MES14 (Putative methylesterase 14, chloroplastic) in Arabidopsis thaliana [Q9FVW3]

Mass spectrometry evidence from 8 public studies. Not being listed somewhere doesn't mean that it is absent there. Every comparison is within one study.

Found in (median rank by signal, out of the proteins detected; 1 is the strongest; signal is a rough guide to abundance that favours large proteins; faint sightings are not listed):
whole plant  no. 3800 of 10000 (1 study)
seedling  no. 3300 of 5100 (4 studies, 2400 to 4000)

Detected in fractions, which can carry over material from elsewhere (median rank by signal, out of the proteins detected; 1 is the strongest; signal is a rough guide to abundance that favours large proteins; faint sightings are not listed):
root, plasma membrane  no. 1300 of 4800 (1 study)

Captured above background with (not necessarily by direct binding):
streptavidin pull-downs from roots of Arabidopsis thaliana seedlings fed biotin | CASP1-TurboID vs cytosolic TurboID | quantified only in CASP1-TurboID (n=3)
streptavidin pull-downs from 5-day-old Arabidopsis thaliana whole seedlings | TurboID-YFP-LTI6b pull-down vs no-bait background control, in Col-0 | quantified only in Col-0 LTI6b bait (n=3)
streptavidin pull-downs from biotin-treated Col-0 seedlings expressing TurboID-YFP-LTI6b vs streptavidin pull-downs from biotin-treated Col-0 seedlings without TurboID construct | TurboID-YFP-LTI6b pull-down vs untagged Col-0 background | quantified only in LTI6b in Col-0 (n=3)